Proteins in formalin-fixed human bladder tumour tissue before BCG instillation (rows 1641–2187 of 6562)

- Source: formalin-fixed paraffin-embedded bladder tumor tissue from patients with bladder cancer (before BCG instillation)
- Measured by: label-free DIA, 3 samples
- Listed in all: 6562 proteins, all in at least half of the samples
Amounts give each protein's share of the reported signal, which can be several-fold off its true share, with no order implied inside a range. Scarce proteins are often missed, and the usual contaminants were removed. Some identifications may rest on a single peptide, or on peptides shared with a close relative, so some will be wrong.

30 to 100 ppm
ABCE1; ABHD10; ABI1; ACAD9; ACBD5; ACOT9; ACSL3; ACSL4; ACSL5; ACTR1A; ACY1; ADD1; ADK; ADPRS; AGL; AHSG; AIMP1; AIMP2; ALDH1A3; ALG14; ALKBH6.
ALOX5AP; ANKFY1; ANKRD22; ANPEP; ANXA8; ANXA9; AP1G2; AP1S2; AP2A2; APOA2; APOB; APOC1; APOD; APOO; ARF5; ARFIP1; ARL8A; ARMCX3; ATL3; ATP5F1D; ATP5MK.
ATP6AP1; ATP6V1C1; ATP6V1F; ATXN2L; AZGP1; BACC1; BAG2; BCKDHA; BCKDHB; BCL7C; BDH2; BLMH; BLOC1S2; BPI; BROX; BSG; BST1; BTF3L4; BYSL; C11orf54; C11orf68.
C11orf98; C1QB; C8G; C9; CAB39; CAMK2B; CARS1; CASP8; CC2D1A; CCAR1; CCDC124; CCDC6; CD163; CD5L; CD63; CDK11B; CDK2; CEACAM6; CEACAM8; CFAP99; CFB.
CHCHD2; CHLSN; CHMP1B; CHMP4B; CHTOP; CLIC3; CLINT1; CLPP; CLUH; CMAS; CNN2; CNP; CNPY2; COA7; COASY; COMMD3; COPS8; COX6A1; CPSF1; CPVL; CREBRF.
CRK; CRYL1; CSNK1A1; CSTF2; CTBP2; CTDP1; CTPS1; CTSA; CUL2; CYBB; DARS2; DCAF7; DCTN1; DCTN4; DDX21; DERPC; DHCR24; DHRS7; DHX30; DIS3; DKC1.
DNAJA1; DNAJA2; DNAJA3; DNAJC3; DNAJC7; DPP4; DR1; DSG2; DUT; EBNA1BP2; EDC4; EFEMP1; EHHADH; EIF1AX; EIF1AY; EIF2AK2; EIF2B3; EIF3E; EIF4B; EIF4G3; EIF5.
ELOC; EMC1; EMC2; EMC3; EMC4; ENSA; ENST00000419190_ORF_2_1; ENST00000424846_ORF_1_1; ENTPD1; EPB41L3; EPS15; EPS8L1; ERLIN2; ESRP1; EVPL; EXOSC2; EXOSC6; FAH; FAM98B; FBP2; FDPS.
FHL2; FLAD1; FUBP3; FXR2; GADD45GIP1; GAPVD1; GATD1; GATD3; GBA1; GBF1; GC; GCLM; GIMAP4; GLG1; GLTP; GMPPB; GNAS; GNG10; GNL1; GOLPH3; GOT1.
GP1BB; GRB7; GRHPR; GRK2; GRPEL1; GRWD1; GSDMD; GSPT1; GTF2A1; HARS2; HBG2; HCFC1; HEBP1; HIBADH; HID1; HINT2; HIP1R; HK3; HNMT; HSD17B12; HSD17B8.
HSPB8; HTATSF1; IARS2; ICAM3; IGF2R; IGFBP3; IGHV1-2; IGHV3-35; IGHV3-72; IGKV1D-33/IGKV1-33; IL1RN; ILVBL; INPP1; IPO9; IRGQ; ISOC2; IST1; ITGAM; ITGAV; ITIH1; JCHAIN.
KIF14; KIN; KLK10; LAD1; LAMA5; LAMB1; LANCL1; LARP1; LARP4B; LBR; LGMN; LIMA1; LIN7C; LPCAT1; LPCAT3; LRG1; LRPAP1; LRRC40; LSM2; LSM4; LSM5.
LXN; M6PR; MAGED2; MAGT1; MAN2B2; MAP1S; MAP2K2; MAP7; MARCKSL1; MBNL1; MCAM; MCCC1; MCM4; MCM5; MCM7; ME2; MEMO1; MFAP2; MFAP4; MFAP5; MFGE8.
MFNG/HSD11B2; MGAT1; MMP16; MNDA; MPDU1; MPG; MRC1; MRGBP; MRPL11; MRPL12; MRPL13; MRPL19; MRPL23; MRPL38; MRPL41; MRPL47; MRPS2; MRPS28; MSI2; MT-ND2; MTA3.
MTX1; MYADM; MYDGF; MYLK; MYO6; MZB1; NAA15; NAA20; NADSYN1; NAGA; NCEH1; NCF4; NCKAP1; NDUFA10; NDUFA11; NDUFA2; NDUFA8; NDUFB1; NDUFB5; NDUFB6; NDUFC2.
NDUFS7; NECAP2; NECTIN4; NEDD8; NFKB1; NHP2; NIF3L1; NIPSNAP2; NIT1; NNT; NOP2; NOP56; NOP58; NPLOC4; NPTN; NRM; NUDC; NUDCD1; NUDT16; NUDT3; NUP210.
NUP93; OLFM4; OSTF1; OVCA2; P4HA1; PAIP1; PAK4; PALM3; PARP4; PBXIP1; PDLIM5; PEDS1; PEX11B; PFDN1; PFDN6; PGP; PIGR; PIGS; PITHD1; PITPNB; PLP2.
PLPBP; PMM2; PODN; POLD1; POLR2B; POLR2C; POLR2E; PPCS; PPIE; PPIF; PPM1G; PPP3CA; PPP3CB; PRAF2; PREP; PRKACA; PRPF31; PRPF40A; PRPSAP2; PRRC1; PSMB5.
PSMB7; PSMB9; PSMC3; PSMD10; PSMD3; PSMD7; PSMD9; PSMG1; PTGFRN; PTK2; PTPN6; PTPRCAP; PURB; PUS1; PYCR2; PYGL; PYM1; RAB13; RAB1A; RAB27A; RAB43.
RAB8B; RABL6; RAE1; RANGAP1; RBM12; RBM47; RBM4B; RBPMS; RDH11; RDH13; RFC4; RFT1; RLIG1; RMDN3; RNMT; RPA2; RPA3; RRAS; RSL1D1; RUNX2; S100A13.
S100A2; SACM1L; SAFB; SAFB2; SAR1B; SCAF8; SCAMP3; SCFD1; SCPEP1; SEC24D; SEC61A1; SELENOI; SEPHS1; SEPTIN8; SERPINB8; SERPINB9; SERPIND1; SERPINF1; SERPINF2; SF3A1; SH3GL1.
SH3GLB1; SLC25A22; SLC35A4; SLC39A11; SLC44A2; SLK; SLMAP; SMAD2; SMAP2; SMARCA2; SMARCA5; SMARCB1; SMARCD2; SMARCE1; SMIM20; SNRNP200; SNRPF; SNTB2; SNW1; SNX6; SNX9.
SP100; SRPRA; SRRM1; SRSF6; SSR3; ST14; STAT2; STAT3; STAT5A; STXBP2; SUGT1; SUMO2; SUN2; SUPT16H; SYNJ2BP; SYTL1; TANC2; TBCA; TBCB; TCERG1; TCIRG1.
TES; THYN1; TIMM50; TIMM8A; TIMP1; TJP1; TJP2; TM9SF1; TM9SF3; TMA7; TMED2; TMED7; TMEM123; TMEM165; TMEM205; TMEM50B; TMSB10; TMX2; TNPO2; TOM1; TP53I3.
TPD52; TPP2; TPR; TRIM16; TRIP10; TSEN34; TTR; TUBB2A; TUBGCP2; TXNL1; TXNRD1; UBA3; UBA6; UBA7; UBAP2L; UBLCP1; UBQLN1; UBR4; UCHL5; UMPS; UPF1.
UQCRH; URM1; USO1; USP39; VAMP3; VAPB; VPS25; VPS28; VPS4A; VWF; WDR18; WDR37; WDR77; WIPF2; XPO1; XPO5; XPOT; YKT6; ZC3H15; ZC3HAV1; ZNF185.
ZW10.